== Plasma lipids of obese postmenopausal breast cancer survivors before starting a low-fat (Ornish) weight-loss diet (1 to 273 of 546) ==

Blood plasma was taken at enrolment from obese postmenopausal women who had been treated for breast cancer and were about to start a weight-loss program built on the Ornish diet, a very low-fat, plant-based eating pattern. Lipids were extracted and profiled by reversed-phase liquid chromatography–mass spectrometry in positive ion mode, which identifies lipids by class and by the total carbons and double bonds of their fatty chains.

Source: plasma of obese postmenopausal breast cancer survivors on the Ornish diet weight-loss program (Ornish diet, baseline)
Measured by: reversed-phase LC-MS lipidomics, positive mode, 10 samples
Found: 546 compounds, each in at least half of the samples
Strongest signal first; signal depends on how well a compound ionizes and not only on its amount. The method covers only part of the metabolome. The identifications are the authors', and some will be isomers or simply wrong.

1. PC 36:2
2. PC 34:1
3. SM 34:1
4. LPC 16:0
5. PC 38:6
6. PC 38:3
7. TG 50:3
8. TG 48:1
9. LPC 18:0
10. SM 36:2
11. PC 36:1
12. PC 34:3
13. TG 52:5
14. LPC 18:2
15. SM 40:2
16. TG 52:1
17. SM 34:2
18. PC 32:1
19. SM 36:1
20. SM 42:2
21. PC 40:6
22. TG 54:2
23. LPC 18:1
24. SM 32:1
25. PC 36:5
26. TG 50:4
27. SM 41:1
28. SM 38:1
29. SM 42:1
30. CE 18:2
31. TG 46:1
32. PC 32:2
33. TG 48:3
34. SM 35:1
35. SM 38:2
36. PC 35:2
37. SM 41:2
38. TG 56:7
39. SM 33:1
40. TG 54:7
41. TG 56:6
42. TG 52:6
43. SM 34:0
44. LPC 20:4
45. PC 35:4
46. PC 33:2
47. TG 51:2
48. SM 39:1
49. TG 46:2
50. PC 30:0
51. TG 56:8
52. TG 50:0
53. PC 40:5
54. TG 54:1
55. PE 38:4
56. PC 38:2
57. TG 51:3
58. TG 50:5
59. TG 53:3
60. PC 34:4
61. PC 37:4
62. TG 52:2
63. PE P-38:4
64. PC 35:1
65. PC 33:1
66. TG 53:2
67. PE 36:2
68. TG 52:4
69. CE 18:1
70. PC 40:7
71. SM 42:4
72. LPC 20:3
73. PC 38:7
74. PC 40:4
75. CE 20:4
76. PE P-38:5
77. PC 35:3
78. LPC 17:0
79. TG 56:4
80. TG 52:0
81. LPC 16:1
82. DG 36:2
83. LPC P-18:0
84. SM 36:0
85. TG 51:1
86. TG 44:1
87. TG 54:3
88. PE 36:3
89. PE 38:6
90. PE P-36:4
91. TG 49:2
92. TG 51:0
93. TG 54:5
94. TG 54:8
95. LPC 20:5
96. SM 38:0
97. TG 53:4
98. TG 49:1
99. PE 36:4
100. TG 51:4
101. TG 46:3
102. PE P-38:6
103. TG 54:6
104. TG 56:9
105. TG 58:8
106. SM 43:2
107. TG 56:3
108. TG 58:9
109. SM 40:0
110. PC 37:3
111. PC 36:6
112. SM 32:2
113. LPC 22:6
114. PC 31:2
115. CE 20:3
116. PE 34:2
117. TG 50:2
118. PC 37:5
119. TG 58:7
120. PE 38:3
121. TG 50:1
122. PE P-36:2
123. SM 37:1
124. TG 58:10
125. SM 39:2
126. TG 44:2
127. SM 43:1
128. DG 36:4
129. PC 40:8
130. PE 38:5
131. PC 30:1
132. TG 52:7
133. PC P-36:3
134. PC 35:6
135. TG 49:3
136. PC 31:0
137. PC 38:8
138. SM 32:0
139. CE 18:3
140. TG 56:2
141. PC 37:2
142. PC 39:6
143. TG 53:1
144. PE P-36:3
145. SM 35:2
146. TG 48:2
147. PC 31:1
148. DG 36:3
149. PE P-40:6
150. TG 53:5
151. LPC 14:0
152. DG 34:2
153. PE P-38:3
154. PE 40:6
155. TG 58:6
156. PE P-40:5
157. CE 22:6
158. PC 34:5
159. PE P-34:2
160. LPE 18:0
161. SM 31:1
162. PC 33:0
163. PC 37:6
164. SM 41:4
165. PC P-40:0
166. LPE 18:2
167. TG 51:5
168. LPE 20:4
169. LPC 15:0
170. SM 30:1
171. TG 42:1
172. LPC 22:5
173. TG 56:5
174. TG 42:0
175. PC 36:4
176. SM 37:2
177. DG 36:1
178. PC 40:9
179. TG 58:11
180. SM 40:1
181. LPC 20:1
182. SM 33:0
183. LPC 18:3
184. TG 56:1
185. SM 39:0
186. LPE 22:6
187. PC 39:4
188. TG 58:5
189. PS 36:1
190. PE 36:1
191. PE 40:5
192. PC 28:0
193. LPE 18:1
194. TG 55:3
195. PE 34:1
196. SM 40:4
197. PC 36:7
198. PC P-38:3
199. PC 32:3
200. PC 38:1
201. TG 42:2
202. TG 51:6
203. TG 54:0
204. TG 53:6
205. TG 56:10
206. SM 33:2
207. CE 20:5
208. PC 37:7
209. TG 49:4
210. TG 58:3
211. TG 48:0
212. TG 49:0
213. TG 55:6
214. PC 34:0
215. SM 37:0
216. PC 42:6
217. TG 55:5
218. DG 34:3
219. CE 16:0
220. MG 18:4
221. PE 40:7
222. TG 60:10
223. PC 42:10
224. TG 60:11
225. TG 53:0
226. LPC 20:2
227. TG 55:4
228. PC 42:9
229. LPE 16:0
230. SM 44:2
231. PC 42:5
232. PC 21:4
233. PC 37:1
234. TG 54:9
235. CE 18:0  found in 9 of 10
236. TG 40:1
237. TG 55:2
238. TG 60:12
239. PE P-34:1
240. DG 38:6
241. TG 40:0
242. LPC 17:1
243. SM 38:4
244. DG 36:5
245. TG 58:4
246. PC 42:8
247. TG 60:9
248. SM 42:0
249. PC 36:0
250. CE 16:1
251. DG 38:5
252. PC 40:3
253. LPC 22:4
254. TG 55:7
255. DG 32:1
256. PC 33:3
257. LPC 20:0
258. PC 19:2
259. PC P-44:4
260. PE 40:4
261. TG 58:2
262. PC 35:5
263. LPC 19:0
264. TG 60:8
265. PE P-40:4
266. PC 39:3
267. CE 20:2
268. PE P-36:5
269. PC 38:5
270. PE 32:0
271. PC 33:5 or PE 36:5
272. PC 42:7
273. PC 40:10

Phosphatidylcholines such as PC 36:2 and PC 34:1 and sphingomyelin SM 34:1, the main surface lipids of circulating lipoproteins, lead the list together with lysophosphatidylcholine LPC 16:0, which is carried mostly on albumin. Cholesteryl esters such as CE 18:2 rank lower than their known plasma abundance would suggest because they ionize poorly in this mode.